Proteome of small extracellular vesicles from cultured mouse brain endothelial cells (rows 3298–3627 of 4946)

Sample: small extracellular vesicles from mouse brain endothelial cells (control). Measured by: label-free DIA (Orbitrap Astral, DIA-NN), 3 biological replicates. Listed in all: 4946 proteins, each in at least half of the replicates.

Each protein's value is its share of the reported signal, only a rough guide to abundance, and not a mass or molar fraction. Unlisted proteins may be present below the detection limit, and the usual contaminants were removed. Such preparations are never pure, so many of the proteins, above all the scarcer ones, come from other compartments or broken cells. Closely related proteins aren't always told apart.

Trim56 (E3 ubiquitin-protein ligase TRIM56) [Q80VI1]: 19 ppm; Faf2 (FAS-associated factor 2) [Q3TDN2]: 19 ppm; Herc4 (Probable E3 ubiquitin-protein ligase HERC4) [Q6PAV2]: 19 ppm; Phpt1 (14 kDa phosphohistidine phosphatase) [Q9DAK9]: 19 ppm; Fhl3 (Four and a half LIM domains protein 3) [Q9R059]: 19 ppm; Txnip (Thioredoxin-interacting protein) [Q8BG60]: 19 ppm; Lrba (Lipopolysaccharide-responsive and beige-like anchor protein) [Q9ESE1]: 19 ppm; Eml4 (Echinoderm microtubule-associated protein-like 4) [Q3UMY5]: 19 ppm; Thoc7 (THO complex subunit 7 homolog) [Q7TMY4]: 19 ppm.
Trmt6 (tRNA (adenine(58)-N(1))-methyltransferase non-catalytic subunit TRM6) [Q8CE96]: 19 ppm; Ybx3 (Y-box-binding protein 3) [Q9JKB3]: 19 ppm; Commd10 (COMM domain-containing protein 10) [Q8JZY2]: 19 ppm; Plin3 (Perilipin-3) [Q9DBG5]: 19 ppm; Gga1 (ADP-ribosylation factor-binding protein GGA1) [Q8R0H9]: 18 ppm; Scyl2 (SCY1-like protein 2) [Q8CFE4]: 18 ppm; Erp29 (Endoplasmic reticulum resident protein 29) [P57759]: 18 ppm; Nrxn1 (Neurexin-1) [Q9CS84]: 18 ppm; Dad1 (Dolichyl-diphosphooligosaccharide--protein glycosyltransferase subunit DAD1) [P61804]: 18 ppm.
Wdr6 (tRNA (34-2'-O)-methyltransferase regulator WDR6) [Q99ME2]: 18 ppm; Tmed7 (Transmembrane p24 trafficking protein 7) [D3YZZ5]: 18 ppm; Pla2g4a (Cytosolic phospholipase A2) [P47713]: 18 ppm; Stard3nl (STARD3 N-terminal-like protein) [Q9DCI3]: 18 ppm; Fn3krp (Ketosamine-3-kinase) [Q8K274]: 18 ppm; Cyc1 (Cytochrome c1, heme protein, mitochondrial) [Q9D0M3]: 18 ppm; Fam98b (Protein FAM98B) [Q80VD1]: 18 ppm; Kpna6 (Importin subunit alpha-7) [O35345]: 18 ppm; Rpa3 (Replication protein A 14 kDa subunit) [Q9CQ71]: 18 ppm.
Tgfb1 (Transforming growth factor beta-1 proprotein) [P04202]: 18 ppm; Exosc1 (Exosome complex component CSL4) [Q9DAA6]: 18 ppm; Sccpdh (Saccharopine dehydrogenase-like oxidoreductase) [Q8R127]: 18 ppm; Map2k3 (Dual specificity mitogen-activated protein kinase kinase 3) [O09110]: 18 ppm; Eepd1 (Endonuclease/exonuclease/phosphatase family domain-containing protein 1) [Q3TGW2]: 18 ppm; Ocrl (Inositol polyphosphate 5-phosphatase OCRL) [Q6NVF0]: 18 ppm; Map3k11 (Mitogen-activated protein kinase kinase kinase 11) [Q80XI6]: 18 ppm; Plscr1 (Phospholipid scramblase 1) [Q9JJ00]: 18 ppm; Map1b (Microtubule-associated protein 1B) [P14873]: 18 ppm.
Mbnl1 (Muscleblind-like protein 1) [Q9JKP5]: 18 ppm; Vps53 (Vacuolar protein sorting-associated protein 53 homolog) [Q8CCB4]: 18 ppm; Sgcd (Delta-sarcoglycan) [P82347]: 18 ppm; Gbp9 (Guanylate-binding protein 9) [Q8BTS3]: 18 ppm; Sf1 (Splicing factor 1) [Q64213]: 18 ppm; Pola1 (DNA polymerase alpha catalytic subunit) [P33609]: 18 ppm; Smarca4 (SWI/SNF-related matrix-associated actin-dependent regulator of chromatin subfamily A member 4) [Q3TKT4]: 18 ppm; Psmb10 (Proteasome subunit beta type-10) [O35955]: 18 ppm; Adgra2 (Adhesion G protein-coupled receptor A2) [Q91ZV8]: 18 ppm.
Hbs1l (HBS1-like protein) [Q69ZS7]: 18 ppm; Selenof (Selenoprotein F) [Q9ERR7]: 18 ppm; Col15a1 (Collagen alpha-1(XV) chain) [O35206]: 18 ppm; Dut (Deoxyuridine 5'-triphosphate nucleotidohydrolase) [Q9CQ43]: 18 ppm; Ppil1 (Peptidyl-prolyl cis-trans isomerase-like 1) [Q9D0W5]: 18 ppm; Pop1 (Processing of 1, ribonuclease P/MRP family, (S. cerevisiae)) [Q8K205]: 18 ppm; Elp5 (Elongator complex protein 5) [Q99L85]: 18 ppm; Phldb1 (Pleckstrin homology-like domain family B member 1) [Q6PDH0]: 18 ppm; Gbp2 (Guanylate-binding protein 2) [Q9Z0E6]: 18 ppm.
Cpsf3 (Cleavage and polyadenylation specificity factor subunit 3) [Q9QXK7]: 18 ppm; Bloc1s4 (Biogenesis of lysosome-related organelles complex 1 subunit 4) [Q8VED2]: 18 ppm; Ift22 (Intraflagellar transport protein 22 homolog) [Q9DAI2]: 18 ppm; Mpdz (Multiple PDZ domain protein) [Q8VBX6]: 18 ppm; Otud6b (Deubiquitinase OTUD6B) [Q8K2H2]: 18 ppm; Spc25 (Kinetochore protein Spc25) [Q3UA16]: 18 ppm; Golga3 (Golgin subfamily A member 3) [P55937]: 18 ppm; Ddx18 (ATP-dependent RNA helicase DDX18) [Q8K363]: 18 ppm; Cnot2 (CCR4-NOT transcription complex subunit 2) [Q8C5L3]: 18 ppm.
Myoc (Myocilin) [O70624]: 18 ppm; Ptpn1 (Tyrosine-protein phosphatase non-receptor type 1) [P35821]: 18 ppm; Klc4 (Kinesin light chain 4) [Q9DBS5]: 18 ppm; Septin6 (Septin-6) [Q9R1T4]: 18 ppm; Gnpnat1 (Glucosamine 6-phosphate N-acetyltransferase) [Q9JK38]: 17 ppm; Tp53 (Cellular tumor antigen p53) [P02340]: 17 ppm; Agfg1 (Arf-GAP domain and FG repeat-containing protein 1) [Q8K2K6]: 17 ppm; Lcmt1 (Leucine carboxyl methyltransferase 1) [A2RTH5]: 17 ppm; Ephx2 (Bifunctional epoxide hydrolase 2) [P34914]: 17 ppm.
Stat5b (Signal transducer and activator of transcription 5B) [P42232]: 17 ppm; Parp9 (Protein mono-ADP-ribosyltransferase PARP9) [Q8CAS9]: 17 ppm; Ilkap (Integrin-linked kinase-associated serine/threonine phosphatase 2C) [Q8R0F6]: 17 ppm; Mix23 (Protein MIX23) [Q8R3Q6]: 17 ppm; Tcerg1 (Transcription elongation regulator 1) [Q8CGF7]: 17 ppm; Afap1 (Actin filament-associated protein 1) [Q80YS6]: 17 ppm; Lrrc14 (Leucine-rich repeat-containing protein 14) [Q8VC16]: 17 ppm; Lancl1 (Glutathione S-transferase LANCL1) [O89112]: 17 ppm; Slc12a9 (Solute carrier family 12 member 9) [Q99MR3]: 17 ppm.
Atrip (ATR-interacting protein) [Q8BMG1]: 17 ppm; Faf1 (FAS-associated factor 1) [P54731]: 17 ppm; Tmed4 (Transmembrane emp24 domain-containing protein 4) [Q8R1V4]: 17 ppm; Setd1a (Histone-lysine N-methyltransferase SETD1A) [E9PYH6]: 17 ppm; Ankib1 (Ankyrin repeat and IBR domain-containing protein 1) [Q6ZPS6]: 17 ppm; Rnf20 (E3 ubiquitin-protein ligase BRE1A) [Q5DTM8]: 17 ppm; Rmnd5a (E3 ubiquitin-protein ligase RMND5A) [Q80YQ8]: 17 ppm; Slc16a10 (Monocarboxylate transporter 10) [Q3U9N9]: 17 ppm; Tgoln1 (Trans-Golgi network integral membrane protein 1) [Q62313]: 17 ppm.
Tspan8 (Tetraspanin-8) [Q8R3G9]: 17 ppm; Tspan4 (Tetraspanin-4) [Q9DCK3]: 17 ppm; Cisd1 (CDGSH iron-sulfur domain-containing protein 1) [Q91WS0]: 17 ppm; Mitd1 (MIT domain-containing protein 1) [Q8VDV8]: 17 ppm; Thbs2 (Thrombospondin-2) [Q03350]: 17 ppm; Stfa3 (Stefin-3) [P35173]: 17 ppm; Tnk2 (Activated CDC42 kinase 1) [O54967]: 17 ppm; Masp1 (Mannan-binding lectin serine protease 1) [P98064]: 17 ppm; Rnase4 (Ribonuclease 4) [Q9JJH1]: 17 ppm.
Pcdh12 (Protocadherin-12) [O55134]: 17 ppm; Yars2 (Tyrosine--tRNA ligase, mitochondrial) [Q8BYL4]: 17 ppm; Anxa8 (Annexin A8) [O35640]: 17 ppm; Nuf2 (Kinetochore protein Nuf2) [Q99P69]: 17 ppm; Plekhg3 (Pleckstrin homology domain-containing family G member 3) [Q4VAC9]: 17 ppm; Garre1 (Granule associated Rac and RHOG effector 1) [Q8C5X1]: 17 ppm; B3GNT2 (N-acetyllactosaminide beta-1,3-N-acetylglucosaminyltransferase 2) [Q9Z222]: 17 ppm; Nit1 (Deaminated glutathione amidase) [Q8VDK1]: 17 ppm; Haus6 (HAUS augmin-like complex, subunit 6) [Q6NV99]: 17 ppm.
Sec63 (Translocation protein SEC63 homolog) [Q8VHE0]: 17 ppm; Top3b (DNA topoisomerase 3-beta-1) [Q9Z321]: 17 ppm; Tmem185b (Transmembrane protein 185B) [Q8R3R5]: 17 ppm; Rapgef1 (Rap guanine nucleotide exchange factor (GEF) 1) [A0A5F8MPI9]: 17 ppm; Fam167b (Protein FAM167B) [P17257]: 17 ppm; Luc7l (Putative RNA-binding protein Luc7-like 1) [Q9CYI4]: 16 ppm; Cdc27 (Cell division cycle protein 27 homolog) [A2A6Q5]: 16 ppm; Pklr (Pyruvate kinase PKLR) [P53657]: 16 ppm; Polr3e (DNA-directed RNA polymerase III subunit RPC5) [Q9CZT4]: 16 ppm.
Rock1 (Rho-associated protein kinase 1) [P70335]: 16 ppm; Pcdhgb7 (Protocadherin gamma B7) [Q91XX3]: 16 ppm; Rnaseh2a (Ribonuclease H2 subunit A) [Q9CWY8]: 16 ppm; Atp6v0a1 (V-type proton ATPase 116 kDa subunit a 1) [Q9Z1G4]: 16 ppm; Fnbp1l (Formin-binding protein 1-like) [Q8K012]: 16 ppm; Slc66a3 (Solute carrier family 66 member 3) [Q8C6U2]: 16 ppm; Eif3j1/Eif3j2 (Eukaryotic translation initiation factor 3 subunit J-A) [Q3UGC7]: 16 ppm; Arpin (Arpin) [Q9D0A3]: 16 ppm; Maea (E3 ubiquitin-protein transferase MAEA) [Q4VC33]: 16 ppm.
Nup133 (Nuclear pore complex protein Nup133) [Q8R0G9]: 16 ppm; Rpf2 (Ribosome production factor 2 homolog) [Q9JJ80]: 16 ppm; Lmcd1 (LIM and cysteine-rich domains protein 1) [Q8VEE1]: 16 ppm; Nefl (Neurofilament light polypeptide) [P08551]: 16 ppm; Steap3 (Metalloreductase STEAP3) [Q8CI59]: 16 ppm; Ankrd50 (Ankyrin repeat domain 50) [A6H6J9]: 16 ppm; Numb (Protein numb homolog) [Q9QZS3]: 16 ppm; Tmem106a (Transmembrane protein 106A) [Q8VC04]: 16 ppm; Naa20 (N-alpha-acetyltransferase 20) [P61600]: 16 ppm.
Hnrnph2 (Heterogeneous nuclear ribonucleoprotein H2) [P70333]: 16 ppm; Rabac1 (Prenylated Rab acceptor protein 1) [Q9Z0S9]: 16 ppm; Selp (P-selectin) [Q01102]: 16 ppm; Tbc1d17 (TBC1 domain family member 17) [Q8BYH7]: 16 ppm; Cnot7 (CCR4-NOT transcription complex subunit 7) [Q60809]: 16 ppm; Vps13a (Intermembrane lipid transfer protein VPS13A) [Q5H8C4]: 16 ppm; Dcakd (Dephospho-CoA kinase domain-containing protein) [Q8BHC4]: 16 ppm; Sh3pxd2a (SH3 and PX domain-containing protein 2A) [O89032]: 16 ppm; Slc7a6 (Y+L amino acid transporter 2) [Q8BGK6]: 16 ppm.
Exoc6 (Exocyst complex component 6) [Q8R313]: 16 ppm; Plpp2 (Phospholipid phosphatase 2) [Q9DAX2]: 16 ppm; Imp3 (U3 small nucleolar ribonucleoprotein protein IMP3) [Q921Y2]: 16 ppm; Gpd2 (Glycerol-3-phosphate dehydrogenase, mitochondrial) [Q64521]: 16 ppm; Fkrp (Ribitol 5-phosphate transferase FKRP) [Q8CG64]: 16 ppm; Hykk (Hydroxylysine kinase) [Q5U5V2]: 16 ppm; Spata13 (Spermatogenesis-associated protein 13) [Q5DU57]: 16 ppm; Dock5 (Dedicator of cytokinesis protein 5) [B2RY04]: 16 ppm; Phactr4 (Phosphatase and actin regulator 4) [Q501J7]: 16 ppm.
Mfsd1 (Lysosomal dipeptide transporter MFSD1) [Q9DC37]: 16 ppm; Tnpo2 (Transportin-2) [Q99LG2]: 16 ppm; Ascc2 (Activating signal cointegrator 1 complex subunit 2) [Q91WR3]: 16 ppm; Csnk1g3 (Casein kinase I isoform gamma-3) [Q8C4X2]: 16 ppm; Maoa (Amine oxidase [flavin-containing] A) [Q64133]: 16 ppm; Elp2 (Elongator complex protein 2) [Q91WG4]: 16 ppm; Wwp2 (NEDD4-like E3 ubiquitin-protein ligase WWP2) [Q9DBH0]: 16 ppm; Thoc6 (THO complex subunit 6 homolog) [Q5U4D9]: 16 ppm; Adamts4 (A disintegrin and metalloproteinase with thrombospondin motifs 4) [Q8BNJ2]: 16 ppm.
Lactb2 (Endoribonuclease LACTB2) [Q99KR3]: 16 ppm; Tubgcp4 (Gamma-tubulin complex component 4) [Q9D4F8]: 16 ppm; Tdrd7 (Tudor domain-containing protein 7) [Q8K1H1]: 16 ppm; Hadh (Hydroxyacyl-coenzyme A dehydrogenase, mitochondrial) [Q61425]: 16 ppm; Ddx20 (Probable ATP-dependent RNA helicase DDX20) [Q9JJY4]: 16 ppm; Prpsap2 (Phosphoribosyl pyrophosphate synthase-associated protein 2) [Q8R574]: 16 ppm; N4bp3 (NEDD4-binding protein 3) [Q8C7U1]: 16 ppm; Gde1 (Glycerophosphodiester phosphodiesterase 1) [Q9JL56]: 16 ppm; Bcat1 (Branched-chain-amino-acid aminotransferase, cytosolic) [P24288]: 16 ppm.
Fbxl18 (F-box and leucine-rich repeat protein 18) [E9PYR1]: 16 ppm; Eci2 (Enoyl-CoA delta isomerase 2) [Q9WUR2]: 16 ppm; Rnps1 (RNA-binding protein with serine-rich domain 1) [Q99M28]: 16 ppm; Rusf1 (RUS family member 1) [Q91W34]: 16 ppm; Cnnm3 (Metal transporter CNNM3) [Q32NY4]: 16 ppm; Il6st (Interleukin-6 receptor subunit beta) [Q00560]: 16 ppm; Gemin2 (Gem-associated protein 2) [Q9CQQ4]: 16 ppm; Ate1 (Arginyl-tRNA--protein transferase 1) [Q9Z2A5]: 16 ppm; Atp9b (Probable phospholipid-transporting ATPase IIB) [P98195]: 15 ppm.
Cybc1 (Cytochrome b-245 chaperone 1) [Q3TYS2]: 15 ppm; Osbpl11 (Oxysterol-binding protein-related protein 11) [Q8CI95]: 15 ppm; Ubtd1 (Ubiquitin domain-containing protein 1) [Q91WB7]: 15 ppm; Ncoa5 (Nuclear receptor coactivator 5) [Q91W39]: 15 ppm; Bysl (Bystin) [O54825]: 15 ppm; Thrap3 (Thyroid hormone receptor-associated protein 3) [Q569Z6]: 15 ppm; Nemf (Ribosome quality control complex subunit NEMF) [Q8CCP0]: 15 ppm; Manf (Mesencephalic astrocyte-derived neurotrophic factor) [Q9CXI5]: 15 ppm; Rpp40 (Ribonuclease P protein subunit p40) [Q8R1F9]: 15 ppm.
Pfdn1 (Prefoldin subunit 1) [Q9CWM4]: 15 ppm; Rfc2 (Replication factor C subunit 2) [Q9WUK4]: 15 ppm; Edem3 (ER degradation-enhancing alpha-mannosidase-like protein 3) [Q2HXL6]: 15 ppm; Plekhb2 (Pleckstrin homology domain-containing family B member 2) [Q9QZC7]: 15 ppm; Parp14 (Protein mono-ADP-ribosyltransferase PARP14) [Q2EMV9]: 15 ppm; Lcn2 (Neutrophil gelatinase-associated lipocalin) [P11672]: 15 ppm; Kdm4a (Lysine-specific demethylase 4A) [Q8BW72]: 15 ppm; Ppih (Peptidyl-prolyl cis-trans isomerase H) [Q9D868]: 15 ppm; Txndc12 (Thioredoxin domain-containing protein 12) [Q9CQU0]: 15 ppm.
Sec61b (Protein transport protein Sec61 subunit beta) [Q9CQS8]: 15 ppm; Atg5 (Autophagy protein 5) [Q99J83]: 15 ppm; Kifc1 (Kinesin-like protein KIFC1) [Q9QWT9]: 15 ppm; Gspt2 (Eukaryotic peptide chain release factor GTP-binding subunit ERF3B) [Q149F3]: 15 ppm; Plat (Tissue-type plasminogen activator) [P11214]: 15 ppm; Tor1b (Torsin-1B) [Q9ER41]: 15 ppm; Ranbp3 (Ran-binding protein 3) [Q9CT10]: 15 ppm; Hdac7 (Histone deacetylase 7) [Q8C2B3]: 15 ppm; Spcs3 (Signal peptidase complex subunit 3) [Q6ZWQ7]: 15 ppm.
Mrpl12 (Large ribosomal subunit protein bL12m) [Q9DB15]: 15 ppm; Pdcl (Phosducin-like protein) [Q9DBX2]: 15 ppm; Usp46 (Ubiquitin carboxyl-terminal hydrolase 46) [P62069]: 15 ppm; Raly (RNA-binding protein Raly) [Q64012]: 15 ppm; Retreg3 (Reticulophagy regulator 3) [Q9CQV4]: 15 ppm; Tmx4 (Thioredoxin-related transmembrane protein 4) [Q8C0L0]: 15 ppm; Rab43 (Ras-related protein Rab-43) [Q8CG50]: 15 ppm; Med8 (Mediator of RNA polymerase II transcription subunit 8) [Q9D7W5]: 15 ppm; Ep300 (Histone acetyltransferase p300) [B2RWS6]: 15 ppm.
Cfb (Complement factor B) [P04186]: 15 ppm; Pan2 (PAN2-PAN3 deadenylation complex catalytic subunit Pan2) [Q8BGF7]: 15 ppm; St3gal1 (CMP-N-acetylneuraminate-beta-galactosamide-alpha-2,3-sialyltransferase 1) [P54751]: 15 ppm; Itih5 (Inter-alpha-trypsin inhibitor heavy chain H5) [Q8BJD1]: 15 ppm; Pola2 (DNA polymerase alpha subunit B) [P33611]: 15 ppm; Mfap3 (Microfibril-associated glycoprotein 3) [Q922T2]: 15 ppm; Aplp2 (Amyloid beta precursor like protein 2) [Q06335]: 15 ppm; Dtnb (Dystrobrevin beta) [O70585]: 15 ppm; Plekhf2 (Pleckstrin homology domain-containing family F member 2) [Q91WB4]: 15 ppm.
Tomm70 (Mitochondrial import receptor subunit TOM70) [Q9CZW5]: 15 ppm; Mapre3 (Microtubule-associated protein RP/EB family member 3) [Q6PER3]: 15 ppm; Ranbp9 (Ran-binding protein 9) [P69566]: 15 ppm; Tmem198b (Transmembrane protein 198b) [Q8CFU0]: 15 ppm; Nt5c2 (Cytosolic purine 5'-nucleotidase) [Q3V1L4]: 15 ppm; Angptl2 (Angiopoietin-related protein 2) [Q9R045]: 14 ppm; Ints9 (Integrator complex subunit 9) [Q8K114]: 14 ppm; Rfc5 (Replication factor C subunit 5) [Q9D0F6]: 14 ppm; Mob4 (MOB-like protein phocein) [Q6PEB6]: 14 ppm.
Mta3 (Metastasis-associated protein MTA3) [Q924K8]: 14 ppm; Cdc5l (Cell division cycle 5-like protein) [Q6A068]: 14 ppm; Adrm1 (Proteasomal ubiquitin receptor ADRM1) [Q9JKV1]: 14 ppm; Irf3 (Interferon regulatory factor 3) [P70671]: 14 ppm; Aip (AH receptor-interacting protein) [O08915]: 14 ppm; Exoc6b (Exocyst complex component 6B) [A6H5Z3]: 14 ppm; Cyp20a1 (Cytochrome P450 20A1) [Q8BKE6]: 14 ppm; Angptl3 (Angiopoietin-related protein 3) [Q9R182]: 14 ppm; Luc7l3 (Luc7-like protein 3) [Q5SUF2]: 14 ppm.
Cdca3 (Cell division cycle-associated protein 3) [Q99M54]: 14 ppm; Amotl1 (Angiomotin-like protein 1) [Q9D4H4]: 14 ppm; Uroc1 (Urocanate hydratase) [Q8VC12]: 14 ppm; Sema7a (Semaphorin-7A) [Q9QUR8]: 14 ppm; Gsdme (Gasdermin-E) [Q9Z2D3]: 14 ppm; Tpcn2 (Two pore channel protein 2) [Q8BWC0]: 14 ppm; Prpf38a (Pre-mRNA-splicing factor 38A) [Q4FK66]: 14 ppm; Znrf2 (E3 ubiquitin-protein ligase ZNRF2) [Q71FD5]: 14 ppm; Sh3tc1 (SH3 domain and tetratricopeptide repeats 1) [G3X9F6]: 14 ppm.
Aldh8a1 (2-aminomuconic semialdehyde dehydrogenase) [Q8BH00]: 14 ppm; Pi4kb (Phosphatidylinositol 4-kinase beta) [Q8BKC8]: 14 ppm; Dpp8 (Dipeptidyl peptidase 8) [Q80YA7]: 14 ppm; Lrch2 (Leucine-rich repeat and calponin homology domain-containing protein 2) [Q3UMG5]: 14 ppm; Hmga1 (High mobility group protein HMG-I/HMG-Y) [P17095]: 14 ppm; Mbd3 (Methyl-CpG-binding domain protein 3) [Q9Z2D8]: 14 ppm; Epdr1 (Mammalian ependymin-related protein 1) [Q99M71]: 14 ppm; Snrpg (Small nuclear ribonucleoprotein G) [P62309]: 14 ppm; Jpt2 (Jupiter microtubule associated homolog 2) [Q6PGH2]: 14 ppm.
Zfr (Zinc finger RNA-binding protein) [O88532]: 14 ppm; Stim1 (Stromal interaction molecule 1) [P70302]: 14 ppm; Isy1 (Pre-mRNA-splicing factor ISY1 homolog) [Q69ZQ2]: 14 ppm; Sft2d2 (Vesicle transport protein SFT2B) [Q8VD57]: 14 ppm; Ercc6l (DNA excision repair protein ERCC-6-like) [Q8BHK9]: 14 ppm; Grk5 (G protein-coupled receptor kinase 5) [Q8VEB1]: 14 ppm; Cdk6 (Cyclin-dependent kinase 6) [Q64261]: 14 ppm; Atp13a1 (Endoplasmic reticulum transmembrane helix translocase) [Q9EPE9]: 14 ppm; Plcd3 (1-phosphatidylinositol 4,5-bisphosphate phosphodiesterase delta-3) [Q8K2J0]: 14 ppm.
Mib1 (E3 ubiquitin-protein ligase MIB1) [Q80SY4]: 14 ppm; Usp6nl (USP6 N-terminal-like protein) [Q80XC3]: 14 ppm; Arhgap22 (Rho GTPase-activating protein 22) [Q8BL80]: 14 ppm; Flad1 (FAD synthase) [Q8R123]: 14 ppm; Apbb1ip (Amyloid beta A4 precursor protein-binding family B member 1-interacting protein) [Q8R5A3]: 14 ppm; Creg1 (Protein CREG1) [O88668]: 14 ppm; Vamp4 (Vesicle-associated membrane protein 4) [O70480]: 14 ppm; Ndufb10 (NADH dehydrogenase [ubiquinone] 1 beta subcomplex subunit 10) [Q9DCS9]: 14 ppm; Uba7 (Ubiquitin-like modifier-activating enzyme 7) [Q9DBK7]: 14 ppm.
Ints6 (Integrator complex subunit 6) [Q6PCM2]: 14 ppm; Naxd (ATP-dependent (S)-NAD(P)H-hydrate dehydratase) [Q9CZ42]: 14 ppm; Rmc1 (Regulator of MON1-CCZ1 complex) [Q8VC42]: 14 ppm; Acp6 (Lysophosphatidic acid phosphatase type 6) [Q8BP40]: 14 ppm; Rap2a (Ras-related protein Rap-2a) [Q80ZJ1]: 14 ppm; Plpbp (Pyridoxal phosphate homeostasis protein) [Q9Z2Y8]: 14 ppm; Abl2 (Tyrosine-protein kinase ABL2) [Q4JIM5]: 14 ppm; Ncapg2 (Condensin-2 complex subunit G2) [Q6DFV1]: 14 ppm; Nup35 (Nucleoporin NUP35) [Q8R4R6]: 14 ppm.
Ado (2-aminoethanethiol dioxygenase) [Q6PDY2]: 14 ppm; Raf1 (RAF proto-oncogene serine/threonine-protein kinase) [Q99N57]: 14 ppm; Hspa4l (Heat shock 70 kDa protein 4L) [P48722]: 14 ppm; Tsnax (Translin-associated protein X) [Q9QZE7]: 14 ppm; Ccdc88a (Girdin) [Q5SNZ0]: 14 ppm; Trappc13 (Trafficking protein particle complex subunit 13) [Q3TIR1]: 14 ppm; Fxr2 (RNA-binding protein FXR2) [Q9WVR4]: 14 ppm; Cdc123 (Translation initiation factor eIF2 assembly protein) [Q8CII2]: 14 ppm; Nf2 (Merlin) [P46662]: 14 ppm.
Mios (GATOR2 complex protein MIOS) [Q8VE19]: 14 ppm; Rictor (Rapamycin-insensitive companion of mTOR) [Q6QI06]: 14 ppm; Uck2 (Uridine-cytidine kinase 2) [Q99PM9]: 14 ppm; Zc3h7b (Zinc finger CCCH type containing 7B) [F8VPP8]: 14 ppm; Slc23a2 (Solute carrier family 23 member 2) [Q9EPR4]: 14 ppm; Hal (Histidine ammonia-lyase) [P35492]: 14 ppm; Crim1 (Cysteine-rich motor neuron 1 protein) [Q9JLL0]: 14 ppm; Sik3 (Serine/threonine-protein kinase SIK3) [Q6P4S6]: 13 ppm; Rbm25 (RNA-binding protein 25) [B2RY56]: 13 ppm.
Slmap (Sarcolemmal membrane-associated protein) [Q3URD3]: 13 ppm; Slc30a4 (Probable proton-coupled zinc antiporter SLC30A4) [O35149]: 13 ppm; Otud4 (OTU domain-containing protein 4) [B2RRE7]: 13 ppm; Gpd1l (Glycerol-3-phosphate dehydrogenase 1-like protein) [Q3ULJ0]: 13 ppm; Acat1 (Acetyl-CoA acetyltransferase, mitochondrial) [Q8QZT1]: 13 ppm; Acaa2 (3-ketoacyl-CoA thiolase, mitochondrial) [Q8BWT1]: 13 ppm; Tmem181a (Transmembrane protein 181A) [A0A338P7C9]: 13 ppm; Mad2l1 (Mitotic spindle assembly checkpoint protein MAD2A) [Q9Z1B5]: 13 ppm; Dazap1 (DAZ-associated protein 1) [Q9JII5]: 13 ppm.
Csf1 (Macrophage colony-stimulating factor 1) [P07141]: 13 ppm; Patl1 (Protein PAT1 homolog 1) [Q3TC46]: 13 ppm; Plcb4 (1-phosphatidylinositol 4,5-bisphosphate phosphodiesterase) [Q91UZ1]: 13 ppm; Dynlt1 (Dynein light chain Tctex-type 1) [P51807]: 13 ppm; Trim24 (Transcription intermediary factor 1-alpha) [Q64127]: 13 ppm; Bmpr2 (Bone morphogenetic protein receptor type-2) [O35607]: 13 ppm; Slc15a4 (Solute carrier family 15 member 4) [Q91W98]: 13 ppm; Hdac6 (Protein deacetylase HDAC6) [Q9Z2V5]: 13 ppm; Trip6 (Thyroid receptor-interacting protein 6) [Q9Z1Y4]: 13 ppm.
Spcs2 (Signal peptidase complex subunit 2) [Q9CYN2]: 13 ppm; Dhrs1 (Dehydrogenase/reductase SDR family member 1) [Q99L04]: 13 ppm; Stambpl1 (AMSH-like protease) [Q76N33]: 13 ppm; Trappc1 (Trafficking protein particle complex subunit 1) [Q5NCF2]: 13 ppm; Ppp1r12c (Protein phosphatase 1 regulatory subunit 12C) [Q3UMT1]: 13 ppm; Sec11a (Signal peptidase complex catalytic subunit SEC11A) [Q9R0P6]: 13 ppm.